rpap-2 (Putative RNA polymerase II subunit B1 CTD phosphatase rpap-2), Caenorhabditis elegans

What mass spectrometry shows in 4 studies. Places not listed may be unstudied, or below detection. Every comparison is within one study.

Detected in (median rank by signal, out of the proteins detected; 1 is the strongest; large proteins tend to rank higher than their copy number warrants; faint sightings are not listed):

  embryo | rank 1300 of 1900 (1 study)
  whole animal | rank 3600 of 6000 (1 study)
  young adult | rank 3700 of 5400 (1 study)

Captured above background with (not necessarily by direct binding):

  streptavidin pull-downs of biotinylated proteins from whole Caenorhabditis elegans animals | DAF-16::TurboID pull-down vs control line pull-down, wild-type background | 39-fold (n=3)
  streptavidin pull-downs of biotinylated proteins from whole Caenorhabditis elegans animals | DAF-16::TurboID pull-down in daf-2(e1370) vs control line pull-down | 33-fold (n=3)